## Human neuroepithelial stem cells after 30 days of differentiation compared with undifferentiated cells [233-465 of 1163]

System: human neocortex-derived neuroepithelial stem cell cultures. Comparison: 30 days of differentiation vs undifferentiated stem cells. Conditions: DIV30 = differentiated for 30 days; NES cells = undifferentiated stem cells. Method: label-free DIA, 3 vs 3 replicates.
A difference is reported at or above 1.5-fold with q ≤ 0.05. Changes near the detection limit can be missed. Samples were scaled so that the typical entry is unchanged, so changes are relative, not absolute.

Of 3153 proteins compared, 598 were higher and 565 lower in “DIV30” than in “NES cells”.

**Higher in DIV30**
LLGL1 (Lethal(2) giant larvae protein homolog 1) [Q15334]: 4.8×, 3/3 agree; IFT27 (Intraflagellar transport protein 27 homolog) [Q9BW83]: 4.8×, 3/3 agree; GGPS1 (Geranylgeranyl pyrophosphate synthase) [O95749]: 4.8×, 3/3 agree; ITGB8 (Integrin beta-8) [P26012]: 4.7×, 3/3 agree; EPDR1 (Mammalian ependymin-related protein 1) [Q9UM22]: 4.7×, 3/3 agree; AK1 (Adenylate kinase isoenzyme 1) [P00568]: 4.7×, 3/3 agree; BDH2 (Dehydrogenase/reductase SDR family member 6) [Q9BUT1]: 4.6×, 3/3 agree; AHCYL2 (Adenosylhomocysteinase 3) [Q96HN2]: 4.6×, 3/3 agree; SYNE1 (Nesprin-1) [Q8NF91]: 4.6×, 3/3 agree; FUCA1 (Tissue alpha-L-fucosidase) [P04066]: 4.6×, 3/3 agree; THNSL1 (Threonine synthase-like 1) [Q8IYQ7]: 4.5×, 3/3 agree; PSPH (Phosphoserine phosphatase) [P78330]: 4.5×, 3/3 agree; HAGH (Hydroxyacylglutathione hydrolase, mitochondrial) [Q16775]: 4.5×, 3/3 agree.
KATNB1 (Katanin p80 WD40 repeat-containing subunit B1) [Q9BVA0]: 4.5×, 3/3 agree; CROCC (Rootletin) [Q5TZA2]: 4.4×, 3/3 agree; PARD6B (Partitioning defective 6 homolog beta) [Q9BYG5]: 4.4×, 3/3 agree; GAA (Lysosomal alpha-glucosidase) [P10253]: 4.3×, 3/3 agree; SIRT2 (NAD-dependent protein deacetylase sirtuin-2) [Q8IXJ6]: 4.3×, 3/3 agree; NCAM1 (Neural cell adhesion molecule 1) [P13591]: 4.3×, 3/3 agree; ACYP2 (Acylphosphatase-2) [P14621]: 4.3×, 3/3 agree; CLN5 (Bis(monoacylglycero)phosphate synthase CLN5) [O75503]: 4.3×, 3/3 agree; BCAS3 (BCAS3 microtubule associated cell migration factor) [Q9H6U6]: 4.2×, 3/3 agree; MMUT (Methylmalonyl-CoA mutase, mitochondrial) [P22033]: 4.2×, 3/3 agree; GDAP1 (Ganglioside-induced differentiation-associated protein 1) [Q8TB36]: 4.1×, 3/3 agree; SELENBP1 (Methanethiol oxidase) [Q13228]: 4.1×, 3/3 agree; SLC25A11 (Mitochondrial 2-oxoglutarate/malate carrier protein) [Q02978]: 4.1×, 3/3 agree.
FAM169A (Soluble lamin-associated protein of 75 kDa) [Q9Y6X4]: 4.1×, 3/3 agree; PTPMT1 (Phosphatidylglycerophosphatase and protein-tyrosine phosphatase 1) [Q8WUK0]: 4×, 3/3 agree; ASRGL1 (Isoaspartyl peptidase/L-asparaginase) [Q7L266]: 4×, 3/3 agree; ATAT1 (Alpha-tubulin N-acetyltransferase 1) [Q5SQI0]: 4×, 3/3 agree; OSGEP (tRNA N6-adenosine threonylcarbamoyltransferase) [Q9NPF4]: 4×, 3/3 agree; RTN3 (Reticulon-3) [O95197]: 4×, 3/3 agree; SIRT5 (NAD-dependent protein deacylase sirtuin-5, mitochondrial) [Q9NXA8]: 4×, 3/3 agree; TXNRD2 (Thioredoxin reductase 2, mitochondrial) [Q9NNW7]: 3.9×, 3/3 agree; ASAH1 (Acid ceramidase) [Q13510]: 3.9×, 3/3 agree; NAXD (ATP-dependent (S)-NAD(P)H-hydrate dehydratase) [Q8IW45]: 3.9×, 3/3 agree; PIP4P1 (Type 1 phosphatidylinositol 4,5-bisphosphate 4-phosphatase) [Q86T03]: 3.8×, 3/3 agree; ATP1B1 (Sodium/potassium-transporting ATPase subunit beta-1) [P05026]: 3.8×, 3/3 agree; PPID (Peptidyl-prolyl cis-trans isomerase D) [Q08752]: 3.8×, 3/3 agree.
IDH3B (Isocitrate dehydrogenase [NAD] subunit beta, mitochondrial) [O43837]: 3.8×, 3/3 agree; SYNJ1 (Synaptojanin-1) [O43426]: 3.8×, 3/3 agree; MAIP1 (m-AAA protease-interacting protein 1, mitochondrial) [Q8WWC4]: 3.8×, 3/3 agree; TMEM179B (Transmembrane protein 179B) [Q7Z7N9]: 3.7×, 3/3 agree; HTRA1 (Serine protease HTRA1) [Q92743]: 3.7×, 3/3 agree; PCCA (Propionyl-CoA carboxylase alpha chain, mitochondrial) [P05165]: 3.7×, 3/3 agree; DYNLT1 (Dynein light chain Tctex-type 1) [P63172]: 3.7×, 3/3 agree; TMEM256 (Transmembrane protein 256) [Q8N2U0]: 3.7×, 3/3 agree; RUFY3 (Protein RUFY3) [Q7L099]: 3.7×, 3/3 agree; ACP2 (Lysosomal acid phosphatase) [P11117]: 3.7×, 3/3 agree; CYB5R1 (NADH-cytochrome b5 reductase 1) [Q9UHQ9]: 3.6×, 3/3 agree; GRIA1 (Glutamate receptor 1) [P42261]: 3.6×, 3/3 agree; CRB2 (Protein crumbs homolog 2) [Q5IJ48]: 3.6×, 3/3 agree.
ACAD8 (Isobutyryl-CoA dehydrogenase, mitochondrial) [Q9UKU7]: 3.6×, 3/3 agree; DST (Dystonin) [Q03001]: 3.6×, 3/3 agree; PLEKHA5 (Pleckstrin homology domain-containing family A member 5) [Q9HAU0]: 3.6×, 3/3 agree; PRCP (Lysosomal Pro-X carboxypeptidase) [P42785]: 3.6×, 3/3 agree; SLC25A4 (ADP/ATP translocase 1) [P12235]: 3.6×, 3/3 agree; HSDL1 (Inactive hydroxysteroid dehydrogenase-like protein 1) [Q3SXM5]: 3.6×, 3/3 agree; CMAS (N-acylneuraminate cytidylyltransferase) [Q8NFW8]: 3.6×, 3/3 agree; SOD2 (Superoxide dismutase [Mn], mitochondrial) [P04179]: 3.6×, 3/3 agree; GALM (Galactose mutarotase) [Q96C23]: 3.6×, 3/3 agree; MBOAT7 (Membrane-bound acylglycerophosphatidylinositol O-acyltransferase MBOAT7) [Q96N66]: 3.5×, 3/3 agree; EPM2AIP1 (EPM2A-interacting protein 1) [Q7L775]: 3.5×, 3/3 agree; GLDC (Glycine dehydrogenase (decarboxylating), mitochondrial) [P23378]: 3.5×, 3/3 agree; FECH (Ferrochelatase, mitochondrial) [P22830]: 3.5×, 3/3 agree.
DNAAF5 (Dynein axonemal assembly factor 5) [Q86Y56]: 3.5×, 3/3 agree; ARVCF (Splicing regulator ARVCF) [O00192]: 3.5×, 3/3 agree; SDSL (Serine dehydratase-like) [Q96GA7]: 3.5×, 3/3 agree; FAM120B (Constitutive coactivator of peroxisome proliferator-activated receptor gamma) [Q96EK7]: 3.5×, 3/3 agree; RPAP3 (RNA polymerase II-associated protein 3) [Q9H6T3]: 3.5×, 3/3 agree; TM7SF2 (Delta(14)-sterol reductase TM7SF2) [O76062]: 3.5×, 3/3 agree; VSNL1 (Visinin-like protein 1) [P62760]: 3.5×, 3/3 agree; CXADR (Coxsackievirus and adenovirus receptor) [P78310]: 3.4×, 3/3 agree; MAN2B1 (Lysosomal alpha-mannosidase) [O00754]: 3.4×, 3/3 agree; QRSL1 (Glutamyl-tRNA(Gln) amidotransferase subunit A, mitochondrial) [Q9H0R6]: 3.4×, 3/3 agree; NFIB (Nuclear factor 1 B-type) [O00712]: 3.4×, 3/3 agree; SARS2 (Serine--tRNA ligase, mitochondrial) [Q9NP81]: 3.4×, 3/3 agree; PHYHIPL (Phytanoyl-CoA hydroxylase-interacting protein-like) [Q96FC7]: 3.4×, 3/3 agree.
APOO (MICOS complex subunit MIC26) [Q9BUR5]: 3.4×, 3/3 agree; SLC25A53 (Solute carrier family 25 member 53) [Q5H9E4]: 3.4×, 3/3 agree; MAP2K6 (Dual specificity mitogen-activated protein kinase kinase 6) [P52564]: 3.3×, 3/3 agree; ARHGAP5 (Rho GTPase-activating protein 5) [Q13017]: 3.3×, 3/3 agree; ABCB6 (ATP-binding cassette sub-family B member 6) [Q9NP58]: 3.3×, 3/3 agree; ACADSB (Short/branched chain specific acyl-CoA dehydrogenase, mitochondrial) [P45954]: 3.3×, 3/3 agree; DTX3 (Probable E3 ubiquitin-protein ligase DTX3) [Q8N9I9]: 3.3×, 3/3 agree; MAPRE3 (Microtubule-associated protein RP/EB family member 3) [Q9UPY8]: 3.3×, 3/3 agree; NME7 (Nucleoside diphosphate kinase homolog 7) [Q9Y5B8]: 3.3×, 3/3 agree; FUCA2 (Plasma alpha-L-fucosidase) [Q9BTY2]: 3.3×, 3/3 agree; GM2A (Ganglioside GM2 activator) [P17900]: 3.3×, 3/3 agree; TKFC (Triokinase/FMN cyclase) [Q3LXA3]: 3.3×, 3/3 agree; TMEM63A (Mechanosensitive cation channel TMEM63A) [O94886]: 3.3×, 3/3 agree.
ALDH4A1 (Delta-1-pyrroline-5-carboxylate dehydrogenase, mitochondrial) [P30038]: 3.3×, 3/3 agree; SLC25A12 (Electrogenic aspartate/glutamate antiporter SLC25A12, mitochondrial) [O75746]: 3.3×, 3/3 agree; TIMMDC1 (Complex I assembly factor TIMMDC1, mitochondrial) [Q9NPL8]: 3.3×, 3/3 agree; DHRS7B (Dehydrogenase/reductase SDR family member 7B) [Q6IAN0]: 3.2×, 3/3 agree; DPYSL3 (Dihydropyrimidinase-related protein 3) [Q14195]: 3.2×, 3/3 agree; SPG21 (Maspardin) [Q9NZD8]: 3.2×, 3/3 agree; C2CD5 (C2 domain-containing protein 5) [Q86YS7]: 3.2×, 3/3 agree; FHL1 (Four and a half LIM domains protein 1) [Q13642]: 3.2×, 3/3 agree; SNCA (Alpha-synuclein) [P37840]: 3.2×, 3/3 agree; GAB1 (GRB2-associated-binding protein 1) [Q13480]: 3.2×, 3/3 agree; MYEF2 (Myelin expression factor 2) [Q9P2K5]: 3.2×, 3/3 agree; ERLIN2 (Erlin-2) [O94905]: 3.2×, 3/3 agree; PC (Pyruvate carboxylase, mitochondrial) [P11498]: 3.2×, 3/3 agree.
CRAT (Carnitine O-acetyltransferase) [P43155]: 3.1×, 3/3 agree; AKR7A2 (Aflatoxin B1 aldehyde reductase member 2) [O43488]: 3.1×, 3/3 agree; VAMP7 (Vesicle-associated membrane protein 7) [P51809]: 3.1×, 3/3 agree; INPP5A (Inositol polyphosphate-5-phosphatase A) [Q14642]: 3.1×, 3/3 agree; NOS1AP (Carboxyl-terminal PDZ ligand of neuronal nitric oxide synthase protein) [O75052]: 3.1×, 3/3 agree; ATP2B4 (Plasma membrane calcium-transporting ATPase 4) [P23634]: 3.1×, 3/3 agree; GBA1 (Lysosomal acid glucosylceramidase) [P04062]: 3.1×, 3/3 agree; UNC119B (Protein unc-119 homolog B) [A6NIH7]: 3.1×, 3/3 agree; MTCH2 (Mitochondrial carrier homolog 2) [Q9Y6C9]: 3.1×, 3/3 agree; HIBADH (3-hydroxyisobutyrate dehydrogenase, mitochondrial) [P31937]: 3.1×, 3/3 agree; ACSF2 (Medium-chain acyl-CoA ligase ACSF2, mitochondrial) [Q96CM8]: 3.1×, 3/3 agree; SLC16A1 (Monocarboxylate transporter 1) [P53985]: 3.1×, 3/3 agree; TBC1D15 (TBC1 domain family member 15) [Q8TC07]: 3.1×, 3/3 agree.

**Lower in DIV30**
DUT (Deoxyuridine 5'-triphosphate nucleotidohydrolase, mitochondrial) [P33316]: 3.5×, 3/3 agree; P3H1 (Prolyl 3-hydroxylase 1) [Q32P28]: 3.4×, 3/3 agree; LIMA1 (LIM domain and actin-binding protein 1) [Q9UHB6]: 3.4×, 3/3 agree; AP1S2 (AP-1 complex subunit sigma-2) [P56377]: 3.4×, 3/3 agree; TXNDC5 (Thioredoxin domain-containing protein 5) [Q8NBS9]: 3.4×, 3/3 agree; CAP1 (Adenylyl cyclase-associated protein 1) [Q01518]: 3.4×, 3/3 agree; CASP6 (Caspase-6) [P55212]: 3.4×, 3/3 agree; DNMT1 (DNA (cytosine-5)-methyltransferase 1) [P26358]: 3.4×, 3/3 agree; RPS10 (Small ribosomal subunit protein eS10) [P46783]: 3.4×, 3/3 agree; AS3MT (Arsenite methyltransferase) [Q9HBK9]: 3.3×, 3/3 agree; P4HB (Protein disulfide-isomerase) [P07237]: 3.3×, 3/3 agree; PHLPP1 (PH domain leucine-rich repeat-containing protein phosphatase 1) [O60346]: 3.3×, 3/3 agree; ARPC5 (Actin-related protein 2/3 complex subunit 5) [O15511]: 3.3×, 3/3 agree; TOM1L2 (TOM1-like protein 2) [Q6ZVM7]: 3.3×, 3/3 agree; PRTFDC1 (Phosphoribosyltransferase domain-containing protein 1) [Q9NRG1]: 3.3×, 3/3 agree; NECTIN2 (Nectin-2) [Q92692]: 3.2×, 3/3 agree.
STK39 (STE20/SPS1-related proline-alanine-rich protein kinase) [Q9UEW8]: 3.2×, 3/3 agree; CSRP2 (Cysteine and glycine-rich protein 2) [Q16527]: 3.2×, 3/3 agree; MVK (Mevalonate kinase) [Q03426]: 3.2×, 3/3 agree; ROCK2 (Rho-associated protein kinase 2) [O75116]: 3.2×, 3/3 agree; CLIC1 (Chloride intracellular channel protein 1) [O00299]: 3.1×, 3/3 agree; NAP1L1 (Nucleosome assembly protein 1-like 1) [P55209]: 3.1×, 3/3 agree; FLNA (Filamin-A) [P21333]: 3.1×, 3/3 agree; PFN1 (Profilin-1) [P07737]: 3.1×, 3/3 agree; EBNA1BP2 (Probable rRNA-processing protein EBP2) [Q99848]: 3.1×, 3/3 agree; DDX21 (Nucleolar RNA helicase 2) [Q9NR30]: 3.1×, 3/3 agree; PAICS (Bifunctional phosphoribosylaminoimidazole carboxylase/phosphoribosylaminoimidazole succinocarboxamide synthetase) [P22234]: 3.1×, 3/3 agree; UPP1 (Uridine phosphorylase 1) [Q16831]: 3.1×, 3/3 agree; PARP4 (Protein mono-ADP-ribosyltransferase PARP4) [Q9UKK3]: 3×, 3/3 agree; SHMT1 (Serine hydroxymethyltransferase, cytosolic) [P34896]: 3×, 3/3 agree; TLN1 (Talin-1) [Q9Y490]: 3×, 3/3 agree; TRIOBP (TRIO and F-actin-binding protein) [Q9H2D6]: 3×, 3/3 agree.
HAT1 (Histone acetyltransferase type B catalytic subunit) [O14929]: 3×, 3/3 agree; UBR7 (Putative E3 ubiquitin-protein ligase UBR7) [Q8N806]: 3×, 3/3 agree; NASP (Nuclear autoantigenic sperm protein) [P49321]: 2.9×, 3/3 agree; LMCD1 (LIM and cysteine-rich domains protein 1) [Q9NZU5]: 2.9×, 3/3 agree; EIF4A1 (Eukaryotic initiation factor 4A-I) [P60842]: 2.9×, 3/3 agree; DSTN (Destrin) [P60981]: 2.9×, 3/3 agree; PDLIM2 (PDZ and LIM domain protein 2) [Q96JY6]: 2.9×, 3/3 agree; TANC1 (Protein TANC1) [Q9C0D5]: 2.9×, 3/3 agree; PGP (Glycerol-3-phosphate phosphatase) [A6NDG6]: 2.9×, 3/3 agree; MVD (Diphosphomevalonate decarboxylase) [P53602]: 2.9×, 3/3 agree; ADAM9 (Disintegrin and metalloproteinase domain-containing protein 9) [Q13443]: 2.9×, 3/3 agree; HNRNPAB (Heterogeneous nuclear ribonucleoprotein A/B) [Q99729]: 2.9×, 3/3 agree; MRTO4 (mRNA turnover protein 4 homolog) [Q9UKD2]: 2.9×, 3/3 agree; PTPRM (Receptor-type tyrosine-protein phosphatase mu) [P28827]: 2.9×, 3/3 agree; SNTB2 (Beta-2-syntrophin) [Q13425]: 2.9×, 3/3 agree; MAP2K1 (Dual specificity mitogen-activated protein kinase kinase 1) [Q02750]: 2.9×, 3/3 agree.
NQO1 (NAD(P)H dehydrogenase [quinone] 1) [P15559]: 2.8×, 3/3 agree; DDX56 (Probable ATP-dependent RNA helicase DDX56) [Q9NY93]: 2.8×, 3/3 agree; NES (Nestin) [P48681]: 2.8×, 3/3 agree; LSS (Lanosterol synthase) [P48449]: 2.8×, 3/3 agree; MYOF (Myoferlin) [Q9NZM1]: 2.8×, 3/3 agree; AMPD2 (AMP deaminase 2) [Q01433]: 2.8×, 3/3 agree; MAGED2 (Melanoma-associated antigen D2) [Q9UNF1]: 2.8×, 3/3 agree; STRN3 (Striatin-3) [Q13033]: 2.7×, 3/3 agree; ELOVL1 (Very long chain fatty acid elongase 1) [Q9BW60]: 2.7×, 3/3 agree; HEBP2 (Heme-binding protein 2) [Q9Y5Z4]: 2.7×, 3/3 agree; TPD52L2 (Tumor protein D54) [O43399]: 2.7×, 3/3 agree; MYLK (Myosin light chain kinase, smooth muscle) [Q15746]: 2.7×, 3/3 agree; PREP (Prolyl endopeptidase) [P48147]: 2.7×, 3/3 agree; PDLIM1 (PDZ and LIM domain protein 1) [O00151]: 2.7×, 3/3 agree; BICD2 (Protein bicaudal D homolog 2) [Q8TD16]: 2.7×, 3/3 agree; EXOSC8 (Exosome complex component RRP43) [Q96B26]: 2.7×, 3/3 agree.
FADS1 (Acyl-CoA (8-3)-desaturase) [O60427]: 2.7×, 3/3 agree; RCN1 (Reticulocalbin-1) [Q15293]: 2.6×, 3/3 agree; MVP (Major vault protein) [Q14764]: 2.6×, 3/3 agree; GLRX3 (Glutaredoxin-3) [O76003]: 2.6×, 3/3 agree; UBE2K (Ubiquitin-conjugating enzyme E2 K) [P61086]: 2.6×, 3/3 agree; PLOD3 (Multifunctional procollagen lysine hydroxylase and glycosyltransferase LH3) [O60568]: 2.6×, 3/3 agree; ACOX3 (Peroxisomal acyl-coenzyme A oxidase 3) [O15254]: 2.6×, 3/3 agree; CD2AP (CD2-associated protein) [Q9Y5K6]: 2.6×, 3/3 agree; FBXO47 (F-box only protein 47) [Q5MNV8]: 2.6×, 3/3 agree; GALNT2 (Polypeptide N-acetylgalactosaminyltransferase 2) [Q10471]: 2.6×, 3/3 agree; PLCG1 (1-phosphatidylinositol 4,5-bisphosphate phosphodiesterase gamma-1) [P19174]: 2.6×, 3/3 agree; EXOSC6 (Exosome complex component MTR3) [Q5RKV6]: 2.6×, 3/3 agree; UGDH (UDP-glucose 6-dehydrogenase) [O60701]: 2.6×, 3/3 agree; CORO1A (Coronin-1A) [P31146]: 2.6×, 3/3 agree; SERBP1 (SERPINE1 mRNA-binding protein 1) [Q8NC51]: 2.6×, 3/3 agree; SGTB (Small glutamine-rich tetratricopeptide repeat-containing protein beta) [Q96EQ0]: 2.6×, 3/3 agree.
CNN3 (Calponin-3) [Q15417]: 2.6×, 3/3 agree; CYP51A1 (Lanosterol 14-alpha demethylase) [Q16850]: 2.6×, 3/3 agree; COTL1 (Coactosin-like protein) [Q14019]: 2.6×, 3/3 agree; TNC (Tenascin) [P24821]: 2.6×, 3/3 agree; NAMPT (Nicotinamide phosphoribosyltransferase) [P43490]: 2.6×, 3/3 agree; FERMT2 (Fermitin family homolog 2) [Q96AC1]: 2.6×, 3/3 agree; NR2C2AP (Nuclear receptor 2C2-associated protein) [Q86WQ0]: 2.6×, 3/3 agree; MTHFD1L (Monofunctional C1-tetrahydrofolate synthase, mitochondrial) [Q6UB35]: 2.6×, 3/3 agree; SPTLC2 (Serine palmitoyltransferase 2) [O15270]: 2.5×, 3/3 agree; LAMC1 (Laminin subunit gamma-1) [P11047]: 2.5×, 3/3 agree; PLP2 (Proteolipid protein 2) [Q04941]: 2.5×, 3/3 agree; RECQL (ATP-dependent DNA helicase Q1) [P46063]: 2.5×, 3/3 agree; KLC1 (Kinesin light chain 1) [Q07866]: 2.5×, 3/3 agree; EEF2 (Elongation factor 2) [P13639]: 2.5×, 3/3 agree; POGLUT2 (Protein O-glucosyltransferase 2) [Q6UW63]: 2.5×, 3/3 agree; ITGA7 (Integrin alpha-7) [Q13683]: 2.5×, 3/3 agree.
PDCD11 (Protein RRP5 homolog) [Q14690]: 2.5×, 3/3 agree; IKBIP (Inhibitor of nuclear factor kappa-B kinase-interacting protein) [Q70UQ0]: 2.5×, 3/3 agree; NUMBL (Numb-like protein) [Q9Y6R0]: 2.5×, 3/3 agree; NIBAN2 (Protein Niban 2) [Q96TA1]: 2.5×, 3/3 agree; DCTN3 (Dynactin subunit 3) [O75935]: 2.5×, 3/3 agree; FAM114A1 (Protein NOXP20) [Q8IWE2]: 2.5×, 3/3 agree; PYCR2 (Pyrroline-5-carboxylate reductase 2) [Q96C36]: 2.5×, 3/3 agree; CD44 (CD44 antigen) [P16070]: 2.5×, 3/3 agree; VBP1 (Prefoldin subunit 3) [P61758]: 2.5×, 3/3 agree; RPL35 (Large ribosomal subunit protein uL29) [P42766]: 2.5×, 3/3 agree; HOOK3 (Protein Hook homolog 3) [Q86VS8]: 2.5×, 3/3 agree; CTTN (Src substrate cortactin) [Q14247]: 2.5×, 3/3 agree; MTMR6 (Phosphatidylinositol-3,5-bisphosphate 3-phosphatase MTMR6) [Q9Y217]: 2.5×, 3/3 agree; PLSCR3 (Phospholipid scramblase 3) [Q9NRY6]: 2.5×, 3/3 agree; PPP4R1 (Serine/threonine-protein phosphatase 4 regulatory subunit 1) [Q8TF05]: 2.5×, 3/3 agree; MAP7D1 (MAP7 domain-containing protein 1) [Q3KQU3]: 2.4×, 3/3 agree.
MAGOHB (Protein mago nashi homolog 2) [Q96A72]: 2.4×, 3/3 agree; NCEH1 (Neutral cholesterol ester hydrolase 1) [Q6PIU2]: 2.4×, 3/3 agree; LBR (Delta(14)-sterol reductase LBR) [Q14739]: 2.4×, 3/3 agree; PDCD4 (Programmed cell death protein 4) [Q53EL6]: 2.4×, 3/3 agree.